Lipid profile of freeze-dried sweet basil leaves (Ocimum basilicum), positive-ion reversed-phase LC-MS

Sweet basil leaves bought at a grocery store were rinsed, chopped, freeze-dried and ground, and their lipids were profiled by reversed-phase LC with quadrupole time-of-flight mass spectrometry in positive ion mode. In this mode phosphatidylcholines and glycerolipids ionize well, whereas anionic lipids such as sulfoquinovosyldiacylglycerol are better seen in negative mode.

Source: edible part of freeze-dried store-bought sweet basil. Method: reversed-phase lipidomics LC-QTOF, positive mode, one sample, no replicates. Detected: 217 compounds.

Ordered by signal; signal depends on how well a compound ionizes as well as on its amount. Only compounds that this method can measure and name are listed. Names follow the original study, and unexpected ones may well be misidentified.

{"Rank": 1, "Metabolite": "PC 34:3"}
{"Rank": 2, "Metabolite": "PC 36:5"}
{"Rank": 3, "Metabolite": "PC 34:2"}
{"Rank": 4, "Metabolite": "PC 36:4"}
{"Rank": 5, "Metabolite": "PC 18:3_18:3"}
{"Rank": 6, "Metabolite": "PE 34:2"}
{"Rank": 7, "Metabolite": "DGDG 18:2_18:4"}
{"Rank": 8, "Metabolite": "PE 18:2_18:2"}
{"Rank": 9, "Metabolite": "PC 36:3"}
{"Rank": 10, "Metabolite": "PE 16:0_18:3"}
{"Rank": 11, "Metabolite": "PE 18:2_18:3"}
{"Rank": 12, "Metabolite": "DGDG 16:0_18:2"}
{"Rank": 13, "Metabolite": "DG 34:2"}
{"Rank": 14, "Metabolite": "PI 34:2"}
{"Rank": 15, "Metabolite": "PG 16:0_18:2"}
{"Rank": 16, "Metabolite": "PC 33:2"}
{"Rank": 17, "Metabolite": "PC 18:0_18:3"}
{"Rank": 18, "Metabolite": "TG 52:5"}
{"Rank": 19, "Metabolite": "DG 18:2_18:3"}
{"Rank": 20, "Metabolite": "LPC 18:3"}
{"Rank": 21, "Metabolite": "MGDG 18:2_18:3"}
{"Rank": 22, "Metabolite": "PC 36:2"}
{"Rank": 23, "Metabolite": "LPC 18:2"}
{"Rank": 24, "Metabolite": "LPC 16:0"}
{"Rank": 25, "Metabolite": "DGDG 16:0_18:3"}
{"Rank": 26, "Metabolite": "DG 36:4"}
{"Rank": 27, "Metabolite": "PC 33:3"}
{"Rank": 28, "Metabolite": "HexCer 18:1;O3/16:0;O"}
{"Rank": 29, "Metabolite": "DGDG 18:1_18:3"}
{"Rank": 30, "Metabolite": "Cer 18:1;O3/26:0"}
{"Rank": 31, "Metabolite": "PC 18:3_20:2"}
{"Rank": 32, "Metabolite": "Cer 18:1;O3/16:0"}
{"Rank": 33, "Metabolite": "DGDG 18:2_18:3"}
{"Rank": 34, "Metabolite": "Cer 18:1;O3/22:0"}
{"Rank": 35, "Metabolite": "PE 18:3_18:3"}
{"Rank": 36, "Metabolite": "PC 16:1_18:3"}
{"Rank": 37, "Metabolite": "SQDG 16:0_18:3"}
{"Rank": 38, "Metabolite": "PC 34:1"}
{"Rank": 39, "Metabolite": "TG 16:0_18:3_18:3"}
{"Rank": 40, "Metabolite": "DG 18:3_18:3"}
{"Rank": 41, "Metabolite": "PC 35:2"}
{"Rank": 42, "Metabolite": "PE 18:2_24:0"}
{"Rank": 43, "Metabolite": "MGDG 18:1_18:3"}
{"Rank": 44, "Metabolite": "Cer 18:1;O3/24:1"}
{"Rank": 45, "Metabolite": "DGDG 18:0_18:3"}
{"Rank": 46, "Metabolite": "PG 16:0_18:3"}
{"Rank": 47, "Metabolite": "PC 38:6"}
{"Rank": 48, "Metabolite": "SQDG 18:3_18:3"}
{"Rank": 49, "Metabolite": "DGDG 18:1_18:2"}
{"Rank": 50, "Metabolite": "DGDG 18:0_18:2"}
{"Rank": 51, "Metabolite": "PC 38:4"}
{"Rank": 52, "Metabolite": "PE 18:3_24:0"}
{"Rank": 53, "Metabolite": "DG 16:0_18:3"}
{"Rank": 54, "Metabolite": "PI 32:0"}
{"Rank": 55, "Metabolite": "PE 18:2_22:0"}
{"Rank": 56, "Metabolite": "PC 40:4"}
{"Rank": 57, "Metabolite": "PE 36:3"}
{"Rank": 58, "Metabolite": "PC 18:2_24:0"}
{"Rank": 59, "Metabolite": "DG 18:0_18:0"}
{"Rank": 60, "Metabolite": "PC 32:2"}
{"Rank": 61, "Metabolite": "PC 38:2"}
{"Rank": 62, "Metabolite": "PC 35:3"}
{"Rank": 63, "Metabolite": "MGDG 16:0_18:2"}
{"Rank": 64, "Metabolite": "Cer 18:1;O3/23:0"}
{"Rank": 65, "Metabolite": "PC 38:3"}
{"Rank": 66, "Metabolite": "PC 40:2"}
{"Rank": 67, "Metabolite": "AcylGlcADG 16:0_16:0_18:2"}
{"Rank": 68, "Metabolite": "LPE 16:0"}
{"Rank": 69, "Metabolite": "PS 40:2"}
{"Rank": 70, "Metabolite": "HexCer 18:1;O3/24:1;O"}
{"Rank": 71, "Metabolite": "TG 50:2"}
{"Rank": 72, "Metabolite": "PI 36:4"}
{"Rank": 73, "Metabolite": "Cer 18:1;O3/25:0"}
{"Rank": 74, "Metabolite": "TG 54:8"}
{"Rank": 75, "Metabolite": "PC 32:1"}
{"Rank": 76, "Metabolite": "PE 18:0_18:3"}
{"Rank": 77, "Metabolite": "PE 36:4"}
{"Rank": 78, "Metabolite": "HexCer 18:1;O3/26:0;O"}
{"Rank": 79, "Metabolite": "PE 36:2"}
{"Rank": 80, "Metabolite": "PC 35:4"}
{"Rank": 81, "Metabolite": "PG 16:1_18:3"}
{"Rank": 82, "Metabolite": "PE 18:2_24:1"}
{"Rank": 83, "Metabolite": "LPE 18:2"}
{"Rank": 84, "Metabolite": "PE 36:5"}
{"Rank": 85, "Metabolite": "HexCer 18:1;O3/24:0;O"}
{"Rank": 86, "Metabolite": "TG 50:3"}
{"Rank": 87, "Metabolite": "PC 42:3"}
{"Rank": 88, "Metabolite": "Cer 18:1;O3/26:1"}
{"Rank": 89, "Metabolite": "PE 15:0_18:2"}
{"Rank": 90, "Metabolite": "DGDG 18:2_24:0"}
{"Rank": 91, "Metabolite": "PC 36:1"}
{"Rank": 92, "Metabolite": "PE 18:2_23:0"}
{"Rank": 93, "Metabolite": "PE 18:2_20:0"}
{"Rank": 94, "Metabolite": "PE 18:3_22:0"}
{"Rank": 95, "Metabolite": "PS 38:3"}
{"Rank": 96, "Metabolite": "HBMP 16:0_18:2_18:2"}
{"Rank": 97, "Metabolite": "LPE 18:3"}
{"Rank": 98, "Metabolite": "HBMP 18:1_18:1_18:2"}
{"Rank": 99, "Metabolite": "Cer 18:0;O3/24:0"}
{"Rank": 100, "Metabolite": "SQDG 18:2_18:3"}
{"Rank": 101, "Metabolite": "DGDG 18:3_20:3"}
{"Rank": 102, "Metabolite": "MGDG 16:1_18:3"}
{"Rank": 103, "Metabolite": "PI 36:5"}
{"Rank": 104, "Metabolite": "PI 36:2"}
{"Rank": 105, "Metabolite": "LPC 18:0"}
{"Rank": 106, "Metabolite": "DG 16:0_18:0"}
{"Rank": 107, "Metabolite": "PS 38:2"}
{"Rank": 108, "Metabolite": "PC 40:3"}
{"Rank": 109, "Metabolite": "MGDG 18:3_20:3"}
{"Rank": 110, "Metabolite": "PC 32:3"}
{"Rank": 111, "Metabolite": "PS 40:3"}
{"Rank": 112, "Metabolite": "TG 18:0_18:0_18:0"}
{"Rank": 113, "Metabolite": "LPC 18:1"}
{"Rank": 114, "Metabolite": "AcylGlcADG 18:2_16:0_18:2"}
{"Rank": 115, "Metabolite": "PE 18:3_20:0"}
{"Rank": 116, "Metabolite": "PC 42:4"}
{"Rank": 117, "Metabolite": "PC 35:5"}
{"Rank": 118, "Metabolite": "PE 38:7"}
{"Rank": 119, "Metabolite": "PC 34:4"}
{"Rank": 120, "Metabolite": "PE 15:0_18:3"}
{"Rank": 121, "Metabolite": "TG 51:5"}
{"Rank": 122, "Metabolite": "AcylGlcADG 52:5"}
{"Rank": 123, "Metabolite": "HexCer 18:1;O3/23:0;O"}
{"Rank": 124, "Metabolite": "HexCer 18:1;O3/22:0;O"}
{"Rank": 125, "Metabolite": "PS 42:2"}
{"Rank": 126, "Metabolite": "DG 18:0_18:2"}
{"Rank": 127, "Metabolite": "HBMP 18:1_18:1_18:1"}
{"Rank": 128, "Metabolite": "PE 24:1_18:3"}
{"Rank": 129, "Metabolite": "LPE 22:0"}
{"Rank": 130, "Metabolite": "PE 38:5"}
{"Rank": 131, "Metabolite": "PC 33:4"}
{"Rank": 132, "Metabolite": "PC O-44:2"}
{"Rank": 133, "Metabolite": "Cer 18:1;O3/24:0"}
{"Rank": 134, "Metabolite": "PE 41:3"}
{"Rank": 135, "Metabolite": "PC O-43:3"}
{"Rank": 136, "Metabolite": "MGDG 18:1_18:2"}
{"Rank": 137, "Metabolite": "PC 33:1"}
{"Rank": 138, "Metabolite": "TG 51:4"}
{"Rank": 139, "Metabolite": "TG 48:1"}
{"Rank": 140, "Metabolite": "Cer 18:1;O3/25:1"}
{"Rank": 141, "Metabolite": "LPC 20:0"}
{"Rank": 142, "Metabolite": "PG 18:2_18:3"}
{"Rank": 143, "Metabolite": "TG 48:2"}
{"Rank": 144, "Metabolite": "PE 16:0_18:1"}
{"Rank": 145, "Metabolite": "PG 16:0_18:1"}
{"Rank": 146, "Metabolite": "DG 18:2_22:0"}
{"Rank": 147, "Metabolite": "GlcADG 16:0_18:2"}
{"Rank": 148, "Metabolite": "PC 32:0"}
{"Rank": 149, "Metabolite": "SQDG 18:1_18:3"}
{"Rank": 150, "Metabolite": "SQDG 18:0_18:3"}
{"Rank": 151, "Metabolite": "PE 35:2"}
{"Rank": 152, "Metabolite": "PE 40:9"}
{"Rank": 153, "Metabolite": "TG 48:3"}
{"Rank": 154, "Metabolite": "TG 52:0"}
{"Rank": 155, "Metabolite": "HexCer 18:1;O3/25:0;O"}
{"Rank": 156, "Metabolite": "LPC 15:0"}
{"Rank": 157, "Metabolite": "PC 38:5"}
{"Rank": 158, "Metabolite": "DG 18:2_20:0"}
{"Rank": 159, "Metabolite": "LPC 20:2"}
{"Rank": 160, "Metabolite": "MGDG 18:0_18:3"}
{"Rank": 161, "Metabolite": "DG 18:0_18:3"}
{"Rank": 162, "Metabolite": "PI 34:3"}
{"Rank": 163, "Metabolite": "HexCer 18:1;O3/20:0;O"}
{"Rank": 164, "Metabolite": "TG 15:0_18:3_18:3"}
{"Rank": 165, "Metabolite": "MGDG 18:1_18:1"}
{"Rank": 166, "Metabolite": "DG 34:3"}
{"Rank": 167, "Metabolite": "DGDG 16:1_18:3"}
{"Rank": 168, "Metabolite": "PC 39:2"}
{"Rank": 169, "Metabolite": "PE 14:0_18:2"}
{"Rank": 170, "Metabolite": "PG 16:1_18:1"}
{"Rank": 171, "Metabolite": "HBMP 16:0_16:0_18:3"}
{"Rank": 172, "Metabolite": "TG 46:1"}
{"Rank": 173, "Metabolite": "TG 13:1_18:1_18:3"}
{"Rank": 174, "Metabolite": "MGDG 18:3_20:2"}
{"Rank": 175, "Metabolite": "PS 34:2"}
{"Rank": 176, "Metabolite": "LPC 14:0"}
{"Rank": 177, "Metabolite": "CAR 10:1"}
{"Rank": 178, "Metabolite": "TG 49:2"}
{"Rank": 179, "Metabolite": "PS 41:2"}
{"Rank": 180, "Metabolite": "DG 18:3_20:0"}
{"Rank": 181, "Metabolite": "TG 46:2"}
{"Rank": 182, "Metabolite": "LPC 20:3"}
{"Rank": 183, "Metabolite": "TG 56:0"}
{"Rank": 184, "Metabolite": "PC 35:1"}
{"Rank": 185, "Metabolite": "TG 60:5"}
{"Rank": 186, "Metabolite": "LPC 16:1"}
{"Rank": 187, "Metabolite": "TG 49:1"}
{"Rank": 188, "Metabolite": "CAR 14:2"}
{"Rank": 189, "Metabolite": "LPC 20:1"}
{"Rank": 190, "Metabolite": "PC 34:0"}
{"Rank": 191, "Metabolite": "PE 14:0_18:3"}
{"Rank": 192, "Metabolite": "TG 24:0"}
{"Rank": 193, "Metabolite": "TG 53:0"}
{"Rank": 194, "Metabolite": "TG 51:2"}
{"Rank": 195, "Metabolite": "CE 20:4"}
{"Rank": 196, "Metabolite": "PI 36:3"}
{"Rank": 197, "Metabolite": "Cer 18:1;O3/27:0"}
{"Rank": 198, "Metabolite": "TG 44:1"}
{"Rank": 199, "Metabolite": "CAR 10:0"}
{"Rank": 200, "Metabolite": "PC 30:0"}
{"Rank": 201, "Metabolite": "TG 58:6"}
{"Rank": 202, "Metabolite": "Cer 38:1;O2"}
{"Rank": 203, "Metabolite": "Cer 42:2;O2"}
{"Rank": 204, "Metabolite": "CE 20:3"}
{"Rank": 205, "Metabolite": "PS 36:3"}
{"Rank": 206, "Metabolite": "DGDG 16:2_18:3"}
{"Rank": 207, "Metabolite": "CAR 14:1"}
{"Rank": 208, "Metabolite": "LPC 17:1"}
{"Rank": 209, "Metabolite": "Cer 34:1;O2"}
{"Rank": 210, "Metabolite": "PC 31:0"}
{"Rank": 211, "Metabolite": "LPC 20:5"}
{"Rank": 212, "Metabolite": "PE 36:1"}
{"Rank": 213, "Metabolite": "CE 18:1"}
{"Rank": 214, "Metabolite": "PC 33:0"}
{"Rank": 215, "Metabolite": "PC 40:6"}
{"Rank": 216, "Metabolite": "SM 40:1;O2"}
{"Rank": 217, "Metabolite": "SM 42:2;O2"}

Phosphatidylcholines rich in polyunsaturated chains (34:3, 36:5, 18:3_18:3) dominate, reflecting the abundance of alpha-linolenic acid in leaf tissue. Chloroplast lipids—digalactosyl- and monogalactosyldiacylglycerols and sulfoquinovosyldiacylglycerols—are also present.